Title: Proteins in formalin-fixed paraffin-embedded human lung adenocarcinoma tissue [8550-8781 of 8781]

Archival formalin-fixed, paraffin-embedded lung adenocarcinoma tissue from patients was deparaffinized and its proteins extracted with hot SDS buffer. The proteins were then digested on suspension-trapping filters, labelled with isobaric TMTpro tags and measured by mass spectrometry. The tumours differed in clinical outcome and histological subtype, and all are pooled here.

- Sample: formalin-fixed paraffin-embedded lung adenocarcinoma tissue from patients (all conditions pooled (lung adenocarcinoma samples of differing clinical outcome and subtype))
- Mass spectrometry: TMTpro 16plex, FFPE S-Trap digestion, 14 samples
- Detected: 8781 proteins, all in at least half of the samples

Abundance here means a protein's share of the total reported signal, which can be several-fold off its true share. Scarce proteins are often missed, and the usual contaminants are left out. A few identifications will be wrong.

- Eukaryotic translation initiation factor 4E type 3 (EIF4E3) | 0.92 ppm, seen in 7 of 14
- Metallothionein-1X (MT1X) | 0.91 ppm, seen in 10 of 14
- Zinc finger protein Helios (IKZF2) | 0.91 ppm, seen in 10 of 14
- B-cell differentiation antigen CD72 (CD72) | 0.9 ppm, seen in 10 of 14
- Clathrin heavy chain 2 (CLTCL1) | 0.9 ppm, seen in 7 of 14
- Syntabulin (SYBU) | 0.9 ppm
- Megakaryocyte and platelet inhibitory receptor G6b (MPIG6B) | 0.9 ppm
- Ankyrin repeat domain-containing protein 13D (ANKRD13D) | 0.9 ppm
- Stromelysin-2 (MMP10) | 0.9 ppm, seen in 11 of 14
- Serine/threonine-protein kinase PAK 6 (PAK6) | 0.89 ppm, seen in 7 of 14
- MAD2L1-binding protein (MAD2L1BP) | 0.89 ppm, seen in 10 of 14
- Neuronal pentraxin-2 (NPTX2) | 0.89 ppm, seen in 7 of 14
- Phospholipase A and acyltransferase 3 (PLAAT3) | 0.89 ppm, seen in 7 of 14
- UPF0690 protein C1orf52 (C1orf52) | 0.89 ppm, seen in 7 of 14
- Granzyme H (GZMH) | 0.89 ppm, seen in 10 of 14
- Synaptotagmin-12 (SYT12) | 0.89 ppm, seen in 7 of 14
- SAM domain-containing protein SAMSN-1 (SAMSN1) | 0.89 ppm, seen in 7 of 14
- Neural proliferation differentiation and control protein 1 (NPDC1) | 0.88 ppm, seen in 10 of 14
- PRELI domain containing protein 3B (PRELID3B) | 0.88 ppm, seen in 7 of 14
- Vesicle-associated membrane protein 1 (VAMP1) | 0.88 ppm, seen in 10 of 14
- Oxysterol-binding protein 2 (OSBP2) | 0.88 ppm, seen in 7 of 14
- ADP-ribosylation factor-like protein 4C (ARL4C) | 0.87 ppm, seen in 10 of 14
- Rho GTPase-activating protein 42 (ARHGAP42) | 0.87 ppm, seen in 10 of 14
- MAPK regulated corepressor interacting protein 2 (MCRIP2) | 0.87 ppm, seen in 7 of 14
- PWWP domain-containing DNA repair factor 3A (PWWP3A) | 0.86 ppm, seen in 7 of 14
- Solute carrier family 66 member 2 (SLC66A2) | 0.86 ppm, seen in 11 of 14
- ORM1-like protein 3 (ORMDL3) | 0.86 ppm
- Defensin alpha 4 (DEFA4) | 0.86 ppm, seen in 7 of 14
- CCAAT/enhancer-binding protein alpha (CEBPA) | 0.86 ppm, seen in 7 of 14
- Collagen alpha-5(VI) chain (COL6A5) | 0.86 ppm, seen in 7 of 14
- Aldehyde oxidase (AOX1) | 0.85 ppm
- PDZ domain-containing protein GIPC3 (GIPC3) | 0.84 ppm, seen in 7 of 14
- Collagen alpha-3(V) chain (COL5A3) | 0.84 ppm, seen in 7 of 14
- Heterogeneous nuclear ribonucleoprotein A1-like 2 (HNRNPA1L2) | 0.83 ppm
- Protein lifeguard 2 (FAIM2) | 0.83 ppm, seen in 10 of 14
- Two pore channel protein 2 (TPCN2) | 0.83 ppm, seen in 10 of 14
- FERM domain-containing protein 4A (FRMD4A) | 0.83 ppm
- Inhibitor of growth protein 5 (ING5) | 0.82 ppm, seen in 7 of 14
- N-acetyllactosaminide beta-1,3-N-acetylglucosaminyltransferase 2 (B3GNT2) | 0.82 ppm, seen in 10 of 14
- HAUS augmin-like complex subunit 2 (HAUS2) | 0.82 ppm, seen in 7 of 14
- FXYD domain-containing ion transport regulator 6 (FXYD6) | 0.82 ppm
- Kelch domain-containing protein 10 (KLHDC10) | 0.82 ppm, seen in 7 of 14
- Cytoplasmic polyadenylation element-binding protein 4 (CPEB4) | 0.81 ppm
- Ras-related protein Rab-6C (RAB6C) | 0.81 ppm, seen in 10 of 14
- Kelch repeat and BTB domain-containing protein 7 (KBTBD7) | 0.81 ppm, seen in 7 of 14
- Amyloid beta precursor like protein 1 (APLP1) | 0.81 ppm, seen in 10 of 14
- Tyrosine-protein phosphatase non-receptor type 18 (PTPN18) | 0.8 ppm, seen in 10 of 14
- Sodium channel modifier 1 (SCNM1) | 0.8 ppm, seen in 10 of 14
- Eukaryotic translation initiation factor 4E-binding protein 1 (EIF4EBP1) | 0.79 ppm
- Toll-like receptor 5 (TLR5) | 0.79 ppm, seen in 11 of 14
- Immunoglobulin heavy variable 3-20 (IGHV3-20) | 0.79 ppm, seen in 7 of 14
- UPF0711 protein C18orf21 (C18orf21) | 0.79 ppm, seen in 7 of 14
- Polypyrimidine tract-binding protein 2 (PTBP2) | 0.79 ppm, seen in 10 of 14
- Dedicator of cytokinesis protein 9 (DOCK9) | 0.78 ppm, seen in 7 of 14
- Melanoma-associated antigen C1 (MAGEC1) | 0.78 ppm, seen in 10 of 14
- Unconventional myosin-IXa (MYO9A) | 0.78 ppm
- Tyrosine-protein kinase Fer (FER) | 0.78 ppm, seen in 11 of 14
- Alpha-adducin (ADD1) | 0.77 ppm, seen in 10 of 14
- CAP-Gly domain-containing linker protein 3 (CLIP3) | 0.77 ppm, seen in 7 of 14
- Histone H2A.V (H2AZ2) | 0.77 ppm
- Hippocalcin-like protein 4 (HPCAL4) | 0.76 ppm, seen in 10 of 14
- Mast/stem cell growth factor receptor Kit (KIT) | 0.76 ppm
- Cytochrome c oxidase assembly factor 1 homolog (COA1) | 0.76 ppm, seen in 10 of 14
- D-aspartate oxidase (DDO) | 0.75 ppm, seen in 10 of 14
- E3 SUMO-protein ligase PIAS1 (PIAS1) | 0.75 ppm
- Sterol regulatory element-binding protein 1 (SREBF1) | 0.74 ppm, seen in 11 of 14
- Tight junction protein 2 (TJP2) | 0.74 ppm, seen in 10 of 14
- Interleukin-10 receptor subunit beta (IL10RB) | 0.74 ppm, seen in 11 of 14
- Cyclin-T2 (CCNT2) | 0.74 ppm
- High mobility group protein B1-like 1 (HMGB1P1) | 0.74 ppm, seen in 11 of 14
- Glycosyltransferase 8 domain-containing protein 2 (GLT8D2) | 0.74 ppm, seen in 7 of 14
- Neutral alpha-glucosidase AB (GANAB) | 0.73 ppm, seen in 10 of 14
- FYVE, RhoGEF and PH domain-containing protein 5 (FGD5) | 0.73 ppm
- Ral guanine nucleotide dissociation stimulator-like 3 (RGL3) | 0.73 ppm, seen in 7 of 14
- Voltage-dependent calcium channel beta subunit-associated regulatory protein (CBARP) | 0.72 ppm, seen in 7 of 14
- Cationic amino acid transporter 2 (SLC7A2) | 0.72 ppm, seen in 11 of 14
- Transcription initiation factor TFIID subunit 9B (TAF9B) | 0.72 ppm, seen in 11 of 14
- Eukaryotic translation initiation factor 1A, Y-chromosomal (EIF1AY) | 0.71 ppm, seen in 10 of 14
- Solute carrier family 2, facilitated glucose transporter member 8 (SLC2A8) | 0.71 ppm, seen in 11 of 14
- RNA polymerase II elongation factor ELL (ELL) | 0.71 ppm, seen in 7 of 14
- Zinc finger protein 143 (ZNF143) | 0.7 ppm, seen in 11 of 14
- Tubulin gamma-2 chain (TUBG2) | 0.7 ppm, seen in 7 of 14
- General vesicular transport factor p115 (USO1) | 0.7 ppm, seen in 7 of 14
- Ankyrin repeat domain-containing protein SOWAHB (SOWAHB) | 0.69 ppm, seen in 11 of 14
- Sorting nexin-24 (SNX24) | 0.68 ppm, seen in 10 of 14
- Serine/arginine-rich splicing factor 12 (SRSF12) | 0.68 ppm, seen in 7 of 14
- Ataxin-7 (ATXN7) | 0.68 ppm
- Mucin-12 (MUC12) | 0.68 ppm, seen in 7 of 14
- Protocadherin beta-2 (PCDHB2) | 0.68 ppm, seen in 7 of 14
- Leptin receptor gene-related protein (LEPROT) | 0.68 ppm
- Protein transport protein Sec61 subunit alpha isoform 2 (SEC61A2) | 0.67 ppm, seen in 7 of 14
- Zinc transporter ZIP1 (SLC39A1) | 0.67 ppm
- Forkhead box protein J3 (FOXJ3) | 0.66 ppm, seen in 7 of 14
- Ras association domain-containing protein 1 (RASSF1) | 0.66 ppm, seen in 10 of 14
- Collagen alpha-2(IX) chain (COL9A2) | 0.66 ppm, seen in 11 of 14
- Krueppel-like factor 5 (KLF5) | 0.65 ppm, seen in 11 of 14
- Stonin-2 (STON2) | 0.64 ppm, seen in 7 of 14
- Pleckstrin homology domain-containing family S member 1 (PLEKHS1) | 0.64 ppm, seen in 11 of 14
- Annexin A9 (ANXA9) | 0.64 ppm, seen in 11 of 14
- Actin-binding protein WASF1 (WASF1) | 0.64 ppm, seen in 7 of 14
- Zinc finger and BTB domain-containing protein 45 (ZBTB45) | 0.63 ppm, seen in 11 of 14
- Plexin-A3 (PLXNA3) | 0.63 ppm, seen in 10 of 14
- Complement receptor type 2 (CR2) | 0.62 ppm, seen in 7 of 14
- Chondroitin sulfate synthase 3 (CHSY3) | 0.62 ppm, seen in 7 of 14
- Cell cycle checkpoint protein RAD17 (RAD17) | 0.62 ppm, seen in 11 of 14
- Rho guanine nucleotide exchange factor 10-like protein (ARHGEF10L) | 0.61 ppm, seen in 7 of 14
- MARVEL domain-containing protein 3 (MARVELD3) | 0.61 ppm, seen in 10 of 14
- Sphingomyelin phosphodiesterase 4 (SMPD4) | 0.61 ppm
- Ras and Rab interactor-like protein (RINL) | 0.6 ppm
- Putative serine/threonine-protein kinase PRKY (PRKY) | 0.6 ppm, seen in 11 of 14
- Y-box-binding protein 2 (YBX2) | 0.6 ppm
- Chondroadherin-like protein (CHADL) | 0.6 ppm, seen in 7 of 14
- Ras-related protein Rab-15 (RAB15) | 0.6 ppm, seen in 10 of 14
- Homeobox protein Nkx-2.4 (NKX2-4) | 0.6 ppm, seen in 7 of 14
- Low-density lipoprotein receptor-related protein 6 (LRP6) | 0.59 ppm, seen in 7 of 14
- Glucose-fructose oxidoreductase domain-containing protein 1 (GFOD1) | 0.59 ppm, seen in 7 of 14
- Transcription factor CP2-like protein 1 (TFCP2L1) | 0.59 ppm, seen in 10 of 14
- 1-phosphatidylinositol 4,5-bisphosphate phosphodiesterase eta-2 (PLCH2) | 0.59 ppm, seen in 10 of 14
- Endosomal/lysosomal proton channel TMEM175 (TMEM175) | 0.59 ppm, seen in 7 of 14
- Splicing factor U2AF 26 kDa subunit (U2AF1L4) | 0.58 ppm
- Sentrin-specific protease 7 (SENP7) | 0.58 ppm, seen in 7 of 14
- Polyprenal reductase (SRD5A3) | 0.57 ppm
- HAUS augmin-like complex subunit 8 (HAUS8) | 0.57 ppm, seen in 10 of 14
- Transmembrane protein 164 (TMEM164) | 0.57 ppm, seen in 7 of 14
- T-cell surface glycoprotein CD8 alpha chain (CD8A) | 0.57 ppm, seen in 7 of 14
- Unconventional myosin-XV (MYO15A) | 0.56 ppm, seen in 7 of 14
- Toll-like receptor 8 (TLR8) | 0.55 ppm, seen in 11 of 14
- TBC1 domain family member 14 (TBC1D14) | 0.55 ppm, seen in 11 of 14
- Tetraspanin-31 (TSPAN31) | 0.54 ppm, seen in 7 of 14
- Protein scribble homolog (SCRIB) | 0.53 ppm, seen in 11 of 14
- RWD domain-containing protein 2B (RWDD2B) | 0.53 ppm, seen in 7 of 14
- Tumor necrosis factor receptor superfamily member 6B (TNFRSF6B) | 0.52 ppm, seen in 7 of 14
- Beta-galactosidase-1-like protein (GLB1L) | 0.51 ppm, seen in 10 of 14
- Kinesin-like protein KIF3C (KIF3C) | 0.51 ppm, seen in 7 of 14
- Calpain-9 (CAPN9) | 0.5 ppm, seen in 7 of 14
- Gap junction gamma-2 protein (GJC2) | 0.5 ppm, seen in 7 of 14
- Oligophrenin-1 (OPHN1) | 0.5 ppm
- Rab11 family-interacting protein 2 (RAB11FIP2) | 0.49 ppm, seen in 7 of 14
- Biogenesis of lysosome-related organelles complex 1 subunit 6 (BLOC1S6) | 0.49 ppm
- C-X-C chemokine receptor type 1 (CXCR1) | 0.49 ppm, seen in 10 of 14
- Lymphocyte antigen 6H (LY6H) | 0.48 ppm, seen in 10 of 14
- Pleckstrin homology domain-containing family G member 2 (PLEKHG2) | 0.48 ppm, seen in 7 of 14
- Mitogen-activated protein kinase 10 (MAPK10) | 0.48 ppm, seen in 7 of 14
- Kinetochore protein Spc25 (SPC25) | 0.48 ppm, seen in 7 of 14
- Solute carrier family 12 member 8 (SLC12A8) | 0.47 ppm, seen in 7 of 14
- Potassium-transporting ATPase alpha chain 2 (ATP12A) | 0.47 ppm, seen in 7 of 14
- Inhibitor of growth protein 1 (ING1) | 0.46 ppm
- CLIP-associating protein 1 (CLASP1) | 0.46 ppm, seen in 7 of 14
- Nuclear protein 1 (NUPR1) | 0.45 ppm, seen in 7 of 14
- Helicase ARIP4 (RAD54L2) | 0.45 ppm
- Peptidase inhibitor 15 (PI15) | 0.45 ppm, seen in 9 of 14
- Epithelial sodium channel subunit alpha (SCNN1A) | 0.45 ppm, seen in 7 of 14
- Mitoguardin 2 (MIGA2) | 0.45 ppm
- Coiled-coil domain-containing protein 175 (CCDC175) | 0.44 ppm, seen in 7 of 14
- Sulfotransferase 4A1 (SULT4A1) | 0.44 ppm, seen in 10 of 14
- Ephrin type-A receptor 8 (EPHA8) | 0.44 ppm, seen in 7 of 14
- Zinc finger protein 324A (ZNF324) | 0.44 ppm, seen in 7 of 14
- Mitotic-spindle organizing protein 2A (MZT2A) | 0.43 ppm
- Regulator of G-protein signaling 7 (RGS7) | 0.43 ppm, seen in 10 of 14
- Transmembrane protein 231 (TMEM231) | 0.43 ppm, seen in 11 of 14
- Tyrosine-protein kinase receptor UFO (AXL) | 0.43 ppm, seen in 11 of 14
- Mucin-2 (MUC2) | 0.42 ppm, seen in 10 of 14
- Krueppel-like factor 16 (KLF16) | 0.42 ppm, seen in 11 of 14
- MAP kinase-activating death domain protein (MADD) | 0.42 ppm, seen in 7 of 14
- Membrane-associated guanylate kinase, WW and PDZ domain-containing protein 2 (MAGI2) | 0.41 ppm
- Serine/threonine-protein kinase TNNI3K (TNNI3K) | 0.41 ppm, seen in 7 of 14
- Keratinocyte-associated transmembrane protein 2 (KCT2) | 0.4 ppm, seen in 7 of 14
- 3',5'-cyclic-AMP phosphodiesterase 4A (PDE4A) | 0.4 ppm, seen in 7 of 14
- Ubiquinone biosynthesis protein COQ4 homolog, mitochondrial (COQ4) | 0.4 ppm, seen in 7 of 14
- ORM1-like protein 2 (ORMDL2) | 0.39 ppm, seen in 7 of 14
- Probable ATP-dependent RNA helicase DHX34 (DHX34) | 0.39 ppm, seen in 7 of 14
- BTB/POZ domain-containing protein KCTD7 (KCTD7) | 0.38 ppm, seen in 7 of 14
- Ras association domain-containing protein 4 (RASSF4) | 0.38 ppm, seen in 7 of 14
- Optineurin (OPTN) | 0.37 ppm, seen in 10 of 14
- Thymosin beta-4, Y-chromosomal (TMSB4Y) | 0.36 ppm, seen in 10 of 14
- Leukocyte immunoglobulin-like receptor subfamily A member 6 (LILRA6) | 0.36 ppm, seen in 11 of 14
- Gamma-aminobutyric acid receptor subunit alpha-1 (GABRA1) | 0.35 ppm, seen in 7 of 14
- Exostosin-like 2 (EXTL2) | 0.35 ppm
- Beta-1,4-galactosyltransferase 5 (B4GALT5) | 0.35 ppm, seen in 7 of 14
- Alkaline phosphatase, germ cell type (ALPG) | 0.34 ppm, seen in 7 of 14
- Hyaluronan and proteoglycan link protein 4 (HAPLN4) | 0.34 ppm, seen in 7 of 14
- Cytosolic arginine sensor for mTORC1 subunit 2 (CASTOR2) | 0.33 ppm, seen in 11 of 14
- Mucolipin-1 (MCOLN1) | 0.33 ppm, seen in 10 of 14
- Protein unc-13 homolog A (UNC13A) | 0.32 ppm, seen in 7 of 14
- Synapsin-3 (SYN3) | 0.31 ppm, seen in 10 of 14
- Immunoglobulin heavy variable 7-4-1 (IGHV7-4-1) | 0.3 ppm, seen in 7 of 14
- SLIT-ROBO Rho GTPase-activating protein 3 (SRGAP3) | 0.3 ppm, seen in 7 of 14
- Serine/threonine-protein kinase 17A (STK17A) | 0.29 ppm, seen in 11 of 14
- Activin receptor type-1B (ACVR1B) | 0.29 ppm, seen in 7 of 14
- Ubiquitin carboxyl-terminal hydrolase isozyme L5 (UCHL5) | 0.29 ppm, seen in 11 of 14
- Dual specificity tyrosine-phosphorylation-regulated kinase 1B (DYRK1B) | 0.29 ppm
- Pleckstrin homology domain-containing family A member 4 (PLEKHA4) | 0.29 ppm, seen in 10 of 14
- Transcription factor COE1 (EBF1) | 0.28 ppm, seen in 11 of 14
- Complexin-1 (CPLX1) | 0.28 ppm, seen in 7 of 14
- Protein FAM118A (FAM118A) | 0.27 ppm, seen in 7 of 14
- Phosphatase and actin regulator 1 (PHACTR1) | 0.27 ppm, seen in 7 of 14
- Protein Wiz (WIZ) | 0.27 ppm, seen in 7 of 14
- Immunoglobulin heavy variable 3-53 (IGHV3-53) | 0.27 ppm, seen in 7 of 14
- Protein DOP1A (DOP1A) | 0.27 ppm
- U11/U12 small nuclear ribonucleoprotein 35 kDa protein (SNRNP35) | 0.26 ppm, seen in 10 of 14
- DENN domain-containing protein 5A (DENND5A) | 0.25 ppm, seen in 7 of 14
- KH domain-containing RNA-binding protein QKI (QKI) | 0.25 ppm, seen in 7 of 14
- Tyrosine-protein kinase ABL2 (ABL2) | 0.24 ppm, seen in 7 of 14
- Amyloid-beta A4 precursor protein-binding family A member 1 (APBA1) | 0.23 ppm, seen in 7 of 14
- Ryanodine receptor 2 (RYR2) | 0.22 ppm, seen in 7 of 14
- NEDD4-binding protein 2-like 2 (N4BP2L2) | 0.22 ppm, seen in 7 of 14
- Neuronal pentraxin receptor (NPTXR) | 0.21 ppm, seen in 10 of 14
- RANBP2-like and GRIP domain-containing protein 1 (RGPD1) | 0.21 ppm, seen in 7 of 14
- Secretoglobin family 3A member 2 (SCGB3A2) | 0.21 ppm, seen in 10 of 14
- Immunoglobulin heavy variable 3-21 (IGHV3-21) | 0.2 ppm, seen in 7 of 14
- Guanine nucleotide exchange factor VAV3 (VAV3) | 0.2 ppm, seen in 7 of 14
- E3 ubiquitin-protein ligase RNF130 (RNF130) | 0.2 ppm, seen in 7 of 14
- Sorbin and SH3 domain-containing protein 1 (SORBS1) | 0.2 ppm, seen in 7 of 14
- F-box/LRR-repeat protein 19 (FBXL19) | 0.2 ppm, seen in 10 of 14
- ZZ-type zinc finger-containing protein 3 (ZZZ3) | 0.2 ppm, seen in 7 of 14
- Roquin-2 (RC3H2) | 0.19 ppm, seen in 7 of 14
- Puratrophin-1 (PLEKHG4) | 0.19 ppm, seen in 11 of 14
- Glutaminase liver isoform, mitochondrial (GLS2) | 0.19 ppm, seen in 7 of 14
- Plexin-A2 (PLXNA2) | 0.17 ppm, seen in 7 of 14
- Ankyrin repeat domain-containing protein SOWAHD (SOWAHD) | 0.17 ppm, seen in 7 of 14
- Contactin-associated protein-like 4 (CNTNAP4) | 0.16 ppm, seen in 10 of 14
- SH2 domain-containing protein 3C (SH2D3C) | 0.15 ppm, seen in 7 of 14
- Leucine zipper putative tumor suppressor 1 (LZTS1) | 0.14 ppm, seen in 7 of 14
- Microtubule-associated serine/threonine-protein kinase 2 (MAST2) | 0.13 ppm, seen in 7 of 14
- Copine-7 (CPNE7) | 0.12 ppm, seen in 7 of 14
- WD repeat domain phosphoinositide-interacting protein 2 (WIPI2) | 0.11 ppm, seen in 7 of 14
- Protein bassoon (BSN) | 0.11 ppm, seen in 10 of 14
- Ankyrin repeat domain-containing protein 49 (ANKRD49) | 0.1 ppm, seen in 10 of 14
- Zinc finger and SCAN domain-containing protein 12 (ZSCAN12) | 0.097 ppm, seen in 7 of 14
- 85/88 kDa calcium-independent phospholipase A2 (PLA2G6) | 0.093 ppm, seen in 10 of 14
- Protein FAM50B (FAM50B) | 0.078 ppm, seen in 7 of 14
- Ubiquitin-conjugating enzyme E2 Q2 (UBE2Q2) | 0.047 ppm, seen in 7 of 14